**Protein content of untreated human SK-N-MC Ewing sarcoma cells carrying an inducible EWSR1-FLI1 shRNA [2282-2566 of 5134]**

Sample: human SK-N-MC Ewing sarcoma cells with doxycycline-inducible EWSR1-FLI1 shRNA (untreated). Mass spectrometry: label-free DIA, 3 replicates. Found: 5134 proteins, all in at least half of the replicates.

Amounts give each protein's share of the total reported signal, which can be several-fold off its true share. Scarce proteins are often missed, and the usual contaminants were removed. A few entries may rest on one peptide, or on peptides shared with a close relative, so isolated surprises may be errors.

| rank | gene | protein name | abundance (ppm) |
| --- | --- | --- | --- |
| 2282 | NTPCR | Cancer-related nucleoside-triphosphatase | 43 |
| 2283 | TRIP11 | Thyroid receptor-interacting protein 11 | 43 |
| 2284 | RAPH1 | Ras-associated and pleckstrin homology domains-containing protein 1 | 43 |
| 2285 | ITGB6 | Integrin beta-6 | 43 |
| 2286 | PPP2CA | Serine/threonine-protein phosphatase 2A catalytic subunit alpha isoform | 43 |
| 2287 | GNS | N-acetylglucosamine-6-sulfatase | 43 |
| 2288 | HNRNPLL | Heterogeneous nuclear ribonucleoprotein L-like | 43 |
| 2289 | HSPBP1 | Hsp70-binding protein 1 | 43 |
| 2290 | CYP20A1 | Cytochrome P450 20A1 | 43 |
| 2291 | RBM34 | RNA-binding protein 34 | 43 |
| 2292 | ATP6V1G1 | V-type proton ATPase subunit G 1 | 43 |
| 2293 | GOLGA1 | Golgin subfamily A member 1 | 43 |
| 2294 | ERO1A | ERO1-like protein alpha | 43 |
| 2295 | CARM1 | Histone-arginine methyltransferase CARM1 | 43 |
| 2296 | MRPL15 | Large ribosomal subunit protein uL15m | 43 |
| 2297 | MRPL10 | Large ribosomal subunit protein uL10m | 43 |
| 2298 | KIF1A | Kinesin-like protein KIF1A | 43 |
| 2299 | NAXD | ATP-dependent (S)-NAD(P)H-hydrate dehydratase | 43 |
| 2300 | FNTA | Protein farnesyltransferase/geranylgeranyltransferase type-1 subunit alpha | 42 |
| 2301 | KLC2 | Kinesin light chain 2 | 42 |
| 2302 | CBR4 | 3-oxoacyl-[acyl-carrier-protein] reductase | 42 |
| 2303 | ADI1 | Acireductone dioxygenase | 42 |
| 2304 | PUM1 | Pumilio homolog 1 | 42 |
| 2305 | STK39 | STE20/SPS1-related proline-alanine-rich protein kinase | 42 |
| 2306 | CSTF1 | Cleavage stimulation factor subunit 1 | 42 |
| 2307 | WDR44 | WD repeat-containing protein 44 | 42 |
| 2308 | ATAD2 | ATPase family AAA domain-containing protein 2 | 42 |
| 2309 | ASF1A | Histone chaperone ASF1A | 42 |
| 2310 | SPTLC1 | Serine palmitoyltransferase 1 | 42 |
| 2311 | CDC27 | Cell division cycle protein 27 homolog | 42 |
| 2312 | EIF3C | Eukaryotic translation initiation factor 3 subunit C | 42 |
| 2313 | ATP6V0D1 | V-type proton ATPase subunit d 1 | 42 |
| 2314 | MTX2 | Metaxin-2 | 42 |
| 2315 | CLPB | Mitochondrial disaggregase | 42 |
| 2316 | EXOSC8 | Exosome complex component RRP43 | 42 |
| 2317 | GEMIN4 | Gem-associated protein 4 | 42 |
| 2318 | GPX8 | Probable glutathione peroxidase 8 | 42 |
| 2319 | POFUT1 | GDP-fucose protein O-fucosyltransferase 1 | 42 |
| 2320 | EXOC6B | Exocyst complex component 6B | 42 |
| 2321 | IER3IP1 | Immediate early response 3-interacting protein 1 | 42 |
| 2322 | SH3GLB1 | Endophilin-B1 | 42 |
| 2323 | DIAPH2 | Protein diaphanous homolog 2 | 42 |
| 2324 | HMGA1 | High mobility group protein HMG-I/HMG-Y | 42 |
| 2325 | ERLIN2 | Erlin-2 | 42 |
| 2326 | POLR2C | DNA-directed RNA polymerase II subunit RPB3 | 42 |
| 2327 | PSME4 | Proteasome activator complex subunit 4 | 42 |
| 2328 | ARPP19 | cAMP-regulated phosphoprotein 19 | 42 |
| 2329 | SLFN5 | Schlafen family member 5 | 42 |
| 2330 | KMT2C | Histone-lysine N-methyltransferase 2C | 42 |
| 2331 | RARS2 | Probable arginine--tRNA ligase, mitochondrial | 42 |
| 2332 | QTRT2 | Queuine tRNA-ribosyltransferase accessory subunit 2 | 41 |
| 2333 | IPO11 | Importin-11 | 41 |
| 2334 | ASPSCR1 | Tether containing UBX domain for GLUT4 | 41 |
| 2335 | ANAPC4 | Anaphase-promoting complex subunit 4 | 41 |
| 2336 | PODXL | Podocalyxin | 41 |
| 2337 | ARHGAP35 | Rho GTPase-activating protein 35 | 41 |
| 2338 | NSA2 | Ribosome biogenesis protein NSA2 homolog | 41 |
| 2339 | NOC3L | Nucleolar complex protein 3 homolog | 41 |
| 2340 | RTF1 | RNA polymerase-associated protein RTF1 homolog | 41 |
| 2341 | CDC73 | Parafibromin | 41 |
| 2342 | VAMP7 | Vesicle-associated membrane protein 7 | 41 |
| 2343 | MRPS7 | Small ribosomal subunit protein uS7m | 41 |
| 2344 | PPP4R3A | Serine/threonine-protein phosphatase 4 regulatory subunit 3A | 41 |
| 2345 | FOXK1 | Forkhead box protein K1 | 41 |
| 2346 | SLC1A5 | Neutral amino acid transporter B(0) | 41 |
| 2347 | RAB3GAP1 | Rab3 GTPase-activating protein catalytic subunit | 41 |
| 2348 | RAP1A | Ras-related protein Rap-1A | 41 |
| 2349 | HEXA | Beta-hexosaminidase subunit alpha | 41 |
| 2350 | MRPL3 | Large ribosomal subunit protein uL3m | 41 |
| 2351 | LAMC1 | Laminin subunit gamma-1 | 41 |
| 2352 | NUBP2 | Cytosolic Fe-S cluster assembly factor NUBP2 | 41 |
| 2353 | TTC19 | Tetratricopeptide repeat protein 19, mitochondrial | 41 |
| 2354 | RAB3GAP2 | Rab3 GTPase-activating protein non-catalytic subunit | 41 |
| 2355 | EXOSC7 | Exosome complex component RRP42 | 41 |
| 2356 | NDUFS7 | NADH dehydrogenase [ubiquinone] iron-sulfur protein 7, mitochondrial | 41 |
| 2357 | OAS2 | 2'-5'-oligoadenylate synthase 2 | 41 |
| 2358 | GABPA | GA-binding protein alpha chain | 40 |
| 2359 | PCCB | Propionyl-CoA carboxylase beta chain, mitochondrial | 40 |
| 2360 | NAPG | Gamma-soluble NSF attachment protein | 40 |
| 2361 | MORC3 | MORC family CW-type zinc finger protein 3 | 40 |
| 2362 | CFDP1 | Craniofacial development protein 1 | 40 |
| 2363 | LYRM7 | Complex III assembly factor LYRM7 | 40 |
| 2364 | SLIRP | SRA stem-loop-interacting RNA-binding protein, mitochondrial | 40 |
| 2365 | HNMT | Histamine N-methyltransferase | 40 |
| 2366 | UBXN4 | UBX domain-containing protein 4 | 40 |
| 2367 | TOP3B | DNA topoisomerase 3-beta-1 | 40 |
| 2368 | TACO1 | Translational activator of cytochrome c oxidase 1 | 40 |
| 2369 | FBN1 | Fibrillin-1 | 40 |
| 2370 | ATP6V1H | V-type proton ATPase subunit H | 40 |
| 2371 | SUPV3L1 | ATP-dependent RNA helicase SUPV3L1, mitochondrial | 40 |
| 2372 | NUP85 | Nuclear pore complex protein Nup85 | 40 |
| 2373 | NDRG3 | Protein NDRG3 | 40 |
| 2374 | EIF2B2 | Translation initiation factor eIF2B subunit beta | 40 |
| 2375 | GOLPH3 | Golgi phosphoprotein 3 | 40 |
| 2376 | NELFCD | Negative elongation factor C/D | 40 |
| 2377 | RAB5B | Ras-related protein Rab-5B | 40 |
| 2378 | AAAS | Aladin | 40 |
| 2379 | PSMG1 | Proteasome assembly chaperone 1 | 40 |
| 2380 | MTMR6 | Phosphatidylinositol-3,5-bisphosphate 3-phosphatase MTMR6 | 40 |
| 2381 | TARS2 | Threonine--tRNA ligase, mitochondrial | 39 |
| 2382 | WDHD1 | WD repeat and HMG-box DNA-binding protein 1 | 39 |
| 2383 | POGZ | Pogo transposable element with ZNF domain | 39 |
| 2384 | LCMT1 | Leucine carboxyl methyltransferase 1 | 39 |
| 2385 | STK24 | Serine/threonine-protein kinase 24 | 39 |
| 2386 | MACROH2A2 | Core histone macro-H2A.2 | 39 |
| 2387 | LRATD2 | Protein LRATD2 | 39 |
| 2388 | PPP1R10 | Serine/threonine-protein phosphatase 1 regulatory subunit 10 | 39 |
| 2389 | STRN | Striatin | 39 |
| 2390 | IGBP1 | Immunoglobulin-binding protein 1 | 39 |
| 2391 | TSC2 | Tuberin | 39 |
| 2392 | LGALS9 | Galectin-9 | 39 |
| 2393 | FADS2 | Acyl-CoA 6-desaturase | 39 |
| 2394 | STT3B | Dolichyl-diphosphooligosaccharide--protein glycosyltransferase subunit STT3B | 39 |
| 2395 | GALE | UDP-glucose 4-epimerase | 39 |
| 2396 | TBC1D13 | TBC1 domain family member 13 | 39 |
| 2397 | RLIG1 | RNA ligase 1 | 39 |
| 2398 | PUM3 | Pumilio homolog 3 | 39 |
| 2399 | SETD3 | Actin-histidine N-methyltransferase | 39 |
| 2400 | FOXRED1 | FAD-dependent oxidoreductase domain-containing protein 1 | 39 |
| 2401 | MPST | 3-mercaptopyruvate sulfurtransferase | 39 |
| 2402 | UBQLN4 | Ubiquilin-4 | 39 |
| 2403 | COG4 | Conserved oligomeric Golgi complex subunit 4 | 39 |
| 2404 | APOO | MICOS complex subunit MIC26 | 39 |
| 2405 | VPS51 | Vacuolar protein sorting-associated protein 51 homolog | 39 |
| 2406 | NIN | Ninein | 39 |
| 2407 | PWP2 | Periodic tryptophan protein 2 homolog | 39 |
| 2408 | CYRIA | CYFIP-related Rac1 interactor A | 39 |
| 2409 | HEXIM1 | Protein HEXIM1 | 39 |
| 2410 | WDR5 | WD repeat-containing protein 5 | 39 |
| 2411 | PRPS2 | Ribose-phosphate pyrophosphokinase 2 | 39 |
| 2412 | RPRD1B | Regulation of nuclear pre-mRNA domain-containing protein 1B | 39 |
| 2413 | RMDN1 | Regulator of microtubule dynamics protein 1 | 39 |
| 2414 | POLR1A | DNA-directed RNA polymerase I subunit RPA1 | 39 |
| 2415 | DERA | Deoxyribose-phosphate aldolase | 39 |
| 2416 | MAP7D1 | MAP7 domain-containing protein 1 | 39 |
| 2417 | CELF1 | CUGBP Elav-like family member 1 | 39 |
| 2418 | PLBD2 | Putative phospholipase B-like 2 | 39 |
| 2419 | IMPA1 | Inositol monophosphatase 1 | 38 |
| 2420 | IVD | Isovaleryl-CoA dehydrogenase, mitochondrial | 38 |
| 2421 | HARS2 | Histidine--tRNA ligase, mitochondrial | 38 |
| 2422 | ADGRE5 | Adhesion G protein-coupled receptor E5 | 38 |
| 2423 | MOB4 | MOB-like protein phocein | 38 |
| 2424 | POLR3C | DNA-directed RNA polymerase III subunit RPC3 | 38 |
| 2425 | UBE3C | Ubiquitin-protein ligase E3C | 38 |
| 2426 | AAK1 | AP2-associated protein kinase 1 | 38 |
| 2427 | BABAM1 | BRISC and BRCA1-A complex member 1 | 38 |
| 2428 | MRPS5 | Small ribosomal subunit protein uS5m | 38 |
| 2429 | USP47 | Ubiquitin carboxyl-terminal hydrolase 47 | 38 |
| 2430 | CARHSP1 | Calcium-regulated heat-stable protein 1 | 38 |
| 2431 | MRPS31 | Small ribosomal subunit protein mS31 | 38 |
| 2432 | UQCRB | Cytochrome b-c1 complex subunit 7 | 38 |
| 2433 | ARL6IP1 | ADP-ribosylation factor-like protein 6-interacting protein 1 | 38 |
| 2434 | ESCO1 | N-acetyltransferase ESCO1 | 38 |
| 2435 | ENAH | Protein enabled homolog | 38 |
| 2436 | NPM3 | Nucleoplasmin-3 | 38 |
| 2437 | ERC1 | ELKS/Rab6-interacting/CAST family member 1 | 38 |
| 2438 | SLIT2 | Slit homolog 2 protein | 38 |
| 2439 | NCOA5 | Nuclear receptor coactivator 5 | 38 |
| 2440 | PHAX | Phosphorylated adapter RNA export protein | 38 |
| 2441 | TYMS | Thymidylate synthase | 37 |
| 2442 | PI4KA | Phosphatidylinositol 4-kinase alpha | 37 |
| 2443 | RAB43 | Ras-related protein Rab-43 | 37 |
| 2444 | PLP2 | Proteolipid protein 2 | 37 |
| 2445 | WDR43 | WD repeat-containing protein 43 | 37 |
| 2446 | RASA1 | Ras GTPase-activating protein 1 | 37 |
| 2447 | EPS15 | Epidermal growth factor receptor substrate 15 | 37 |
| 2448 | DHRS1 | Dehydrogenase/reductase SDR family member 1 | 37 |
| 2449 | INA | Alpha-internexin | 37 |
| 2450 | MRPL12 | Large ribosomal subunit protein bL12m | 37 |
| 2451 | BMS1 | Ribosome biogenesis protein BMS1 homolog | 37 |
| 2452 | PDE3A | cGMP-inhibited 3',5'-cyclic phosphodiesterase 3A | 37 |
| 2453 | PTBP3 | Polypyrimidine tract-binding protein 3 | 37 |
| 2454 | MRRF | Ribosome-recycling factor, mitochondrial | 37 |
| 2455 | SPAG5 | Sperm-associated antigen 5 | 37 |
| 2456 | TBR1 | T-box brain protein 1 | 37 |
| 2457 | RAP1GAP | Rap1 GTPase-activating protein 1 | 37 |
| 2458 | ATP6V0A1 | V-type proton ATPase 116 kDa subunit a 1 | 37 |
| 2459 | SCAF8 | SR-related and CTD-associated factor 8 | 37 |
| 2460 | UBE2V1 | Ubiquitin-conjugating enzyme E2 variant 1 | 37 |
| 2461 | TFIP11 | Tuftelin-interacting protein 11 | 37 |
| 2462 | TRIR | Telomerase RNA component interacting RNase | 37 |
| 2463 | SDAD1 | Protein SDA1 homolog | 37 |
| 2464 | PIP4K2B | Phosphatidylinositol 5-phosphate 4-kinase type-2 beta | 37 |
| 2465 | MRPS23 | Small ribosomal subunit protein mS23 | 37 |
| 2466 | SLC7A11 | Cystine/glutamate transporter | 37 |
| 2467 | GNA11 | Guanine nucleotide-binding protein subunit alpha-11 | 37 |
| 2468 | EIF2D | Eukaryotic translation initiation factor 2D | 37 |
| 2469 | RALA | Ras-related protein Ral-A | 37 |
| 2470 | LAMP2 | Lysosome-associated membrane glycoprotein 2 | 37 |
| 2471 | WDR11 | WD repeat-containing protein 11 | 37 |
| 2472 | UBXN7 | UBX domain-containing protein 7 | 37 |
| 2473 | TRMT1L | tRNA (guanine(27)-N(2))-dimethyltransferase | 36 |
| 2474 | RBM42 | RNA-binding protein 42 | 36 |
| 2475 | C8orf33 | UPF0488 protein C8orf33 | 36 |
| 2476 | RRP9 | U3 small nucleolar RNA-interacting protein 2 | 36 |
| 2477 | FAM120B | Constitutive coactivator of peroxisome proliferator-activated receptor gamma | 36 |
| 2478 | ANK3 | Ankyrin-3 | 36 |
| 2479 | POLD3 | DNA polymerase delta subunit 3 | 36 |
| 2480 | MIF4GD | MIF4G domain-containing protein | 36 |
| 2481 | CCDC88A | Girdin | 36 |
| 2482 | ADD3 | Gamma-adducin | 36 |
| 2483 | TSG101 | Tumor susceptibility gene 101 protein | 36 |
| 2484 | LONP2 | Lon protease homolog 2, peroxisomal | 36 |
| 2485 | GPX7 | Glutathione peroxidase 7 | 36 |
| 2486 | GCFC2 | Intron Large complex component GCFC2 | 36 |
| 2487 | TOR1AIP1 | Torsin-1A-interacting protein 1 | 36 |
| 2488 | KMO | Kynurenine 3-monooxygenase | 36 |
| 2489 | MRPL39 | Large ribosomal subunit protein mL39 | 36 |
| 2490 | DCUN1D5 | DCN1-like protein 5 | 36 |
| 2491 | GLUL | Glutamine synthetase | 36 |
| 2492 | KRI1 | Protein KRI1 homolog | 36 |
| 2493 | BOLA2 | BolA-like protein 2 | 36 |
| 2494 | TBCC | Tubulin-specific chaperone C | 36 |
| 2495 | CDKN2AIP | CDKN2A-interacting protein | 36 |
| 2496 | MAN1A2 | Mannosyl-oligosaccharide 1,2-alpha-mannosidase IB | 36 |
| 2497 | LPP | Lipoma-preferred partner | 36 |
| 2498 | MRPL22 | Large ribosomal subunit protein uL22m | 36 |
| 2499 | VPS36 | Vacuolar protein-sorting-associated protein 36 | 36 |
| 2500 | TPM1 | Tropomyosin alpha-1 chain | 36 |
| 2501 | OSTC | Oligosaccharyltransferase complex subunit OSTC | 36 |
| 2502 | ERI3 | ERI1 exoribonuclease 3 | 36 |
| 2503 | SLC27A4 | Long-chain fatty acid transport protein 4 | 36 |
| 2504 | GET4 | Golgi to ER traffic protein 4 homolog | 36 |
| 2505 | INTS7 | Integrator complex subunit 7 | 35 |
| 2506 | PURB | Transcriptional regulator protein Pur-beta | 35 |
| 2507 | GSTM1 | Glutathione S-transferase Mu 1 | 35 |
| 2508 | ADNP | Activity-dependent neuroprotector homeobox protein | 35 |
| 2509 | SPEN | Msx2-interacting protein | 35 |
| 2510 | DNAH5 | Dynein axonemal heavy chain 5 | 35 |
| 2511 | EMSY | BRCA2-interacting transcriptional repressor EMSY | 35 |
| 2512 | CXADR | Coxsackievirus and adenovirus receptor | 35 |
| 2513 | GNAI1 | Guanine nucleotide-binding protein G(i) subunit alpha-1 | 35 |
| 2514 | WASL | Actin nucleation-promoting factor WASL | 35 |
| 2515 | DLG1 | Disks large homolog 1 | 35 |
| 2516 | POLE3 | DNA polymerase epsilon subunit 3 | 35 |
| 2517 | RNMT | mRNA cap guanine-N(7) methyltransferase | 35 |
| 2518 | C8orf82 | UPF0598 protein C8orf82 | 35 |
| 2519 | THOC6 | THO complex subunit 6 | 35 |
| 2520 | VIL1 | Villin-1 | 35 |
| 2521 | DBT | Lipoamide acyltransferase component of branched-chain alpha-keto acid dehydrogenase complex, mitochondrial | 35 |
| 2522 | PAK4 | Serine/threonine-protein kinase PAK 4 | 35 |
| 2523 | METTL16 | RNA N(6)-adenosine-methyltransferase METTL16 | 35 |
| 2524 | MRPS18B | Small ribosomal subunit protein mS40 | 35 |
| 2525 | CTNNBL1 | Beta-catenin-like protein 1 | 35 |
| 2526 | SLC25A10 | Mitochondrial dicarboxylate carrier | 35 |
| 2527 | ZFYVE16 | Zinc finger FYVE domain-containing protein 16 | 34 |
| 2528 | OGFR | Opioid growth factor receptor | 34 |
| 2529 | CMTR1 | Cap-specific mRNA (nucleoside-2'-O-)-methyltransferase 1 | 34 |
| 2530 | METTL3 | N(6)-adenosine-methyltransferase catalytic subunit METTL3 | 34 |
| 2531 | MAP1S | Microtubule-associated protein 1S | 34 |
| 2532 | TBC1D5 | TBC1 domain family member 5 | 34 |
| 2533 | NCK1 | SH2/SH3 adapter protein NCK1 | 34 |
| 2534 | TMTC3 | Protein O-mannosyl-transferase TMTC3 | 34 |
| 2535 | NELFA | Negative elongation factor A | 34 |
| 2536 | PIK3R4 | Phosphoinositide 3-kinase regulatory subunit 4 | 34 |
| 2537 | CHPF | Chondroitin sulfate synthase 2 | 34 |
| 2538 | CWF19L1 | CWF19-like protein 1 | 34 |
| 2539 | RBBP5 | Retinoblastoma-binding protein 5 | 34 |
| 2540 | FARP1 | FERM, ARHGEF and pleckstrin domain-containing protein 1 | 34 |
| 2541 | RACGAP1 | Rac GTPase-activating protein 1 | 34 |
| 2542 | GNA13 | Guanine nucleotide-binding protein subunit alpha-13 | 34 |
| 2543 | CGN | Cingulin | 34 |
| 2544 | HMCN1 | Hemicentin-1 | 34 |
| 2545 | QKI | KH domain-containing RNA-binding protein QKI | 34 |
| 2546 | SLTM | SAFB-like transcription modulator | 34 |
| 2547 | ZNF766 | Zinc finger protein 766 | 34 |
| 2548 | NDUFV2 | NADH dehydrogenase [ubiquinone] flavoprotein 2, mitochondrial | 34 |
| 2549 | CRYBG3 | Very large A-kinase anchor protein | 34 |
| 2550 | POLR2H | DNA-directed RNA polymerases I, II, and III subunit RPABC3 | 34 |
| 2551 | SDCBP | Syntenin-1 | 34 |
| 2552 | TMED7 | Transmembrane emp24 domain-containing protein 7 | 34 |
| 2553 | VHL | von Hippel-Lindau disease tumor suppressor | 34 |
| 2554 | NIPSNAP3A | Protein NipSnap homolog 3A | 34 |
| 2555 | NUBP1 | Cytosolic Fe-S cluster assembly factor NUBP1 | 34 |
| 2556 | TEX264 | Testis-expressed protein 264 | 34 |
| 2557 | RTF2 | Replication termination factor 2 | 33 |
| 2558 | SEPTIN11 | Septin-11 | 33 |
| 2559 | COPS7A | COP9 signalosome complex subunit 7a | 33 |
| 2560 | COL3A1 | Collagen alpha-1(III) chain | 33 |
| 2561 | TMEM43 | Transmembrane protein 43 | 33 |
| 2562 | SLC25A22 | Mitochondrial glutamate carrier 1 | 33 |
| 2563 | SSU72 | RNA polymerase II subunit A C-terminal domain phosphatase SSU72 | 33 |
| 2564 | TGFBR1 | TGF-beta receptor type-1 | 33 |
| 2565 | SRP9 | Signal recognition particle 9 kDa protein | 33 |
| 2566 | WDR74 | WD repeat-containing protein 74 | 33 |